# Proximity partners of human ZNF746 with and without its DUF3669 domain, TurboID in HEK293T cells

ZNF746, also called PARIS, is a KRAB zinc-finger protein with a DUF3669 domain, which descends from a piece of the LINE-1 ORF1 protein and promotes trimerization and nuclear condensates. Full-length ZNF746 or a DUF3669-deleted form was fused to TurboID and expressed in HEK293T cells. Proteins near each construct were biotinylated during a brief biotin pulse, pulled down with streptavidin and compared.

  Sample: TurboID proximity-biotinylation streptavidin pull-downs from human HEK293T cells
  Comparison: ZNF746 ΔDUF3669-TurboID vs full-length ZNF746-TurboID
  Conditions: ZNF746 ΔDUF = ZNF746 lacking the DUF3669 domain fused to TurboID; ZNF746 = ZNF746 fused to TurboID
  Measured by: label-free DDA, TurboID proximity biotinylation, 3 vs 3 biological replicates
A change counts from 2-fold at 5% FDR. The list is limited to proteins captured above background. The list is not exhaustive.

Of 2910 proteins compared, 4 were higher and 8 lower in “ZNF746 ΔDUF” than in “ZNF746”.

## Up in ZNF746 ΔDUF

| symbol | protein | factor |
| --- | --- | --- |
| CWC27 | Spliceosome-associated protein CWC27 homolog | 3.8× |
| CCAR2 | Cell cycle and apoptosis regulator protein 2 | 2.1× |
| CCT8 | T-complex protein 1 subunit theta | 2.1× |

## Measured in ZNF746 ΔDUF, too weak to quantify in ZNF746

| gene | protein name | replicates detected |
| --- | --- | --- |
| RTTN | Rotatin | 3/3 |

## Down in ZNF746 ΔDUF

| gene | protein name | factor |
| --- | --- | --- |
| ZCCHC12 | Zinc finger CCHC domain-containing protein 12 | 17× |
| AMOTL1 | Angiomotin-like protein 1 | 5.3× |
| TNRC6A | Trinucleotide repeat-containing gene 6A protein | 5.2× |
| PDAP1 | 28 kDa heat- and acid-stable phosphoprotein | 3.6× |
| SPATA2 | Spermatogenesis-associated protein 2 | 2.5× |
| IQGAP1 | Ras GTPase-activating-like protein IQGAP1 | 2.4× |
| AMOT | Angiomotin | 2.3× |
| ZC3HAV1 | Zinc finger CCCH-type antiviral protein 1 | 2.2× |

The largest losses without DUF3669 are ZCCHC12, AMOTL1 and TNRC6A; AMOT and the RNA-binding antiviral factor ZC3HAV1 also fall. Several of these are also lost when the domain is removed from related KZFPs, which points to partners that depend on the domain. CCAR2 and the chaperonin subunit CCT8 are labelled more by the truncated bait.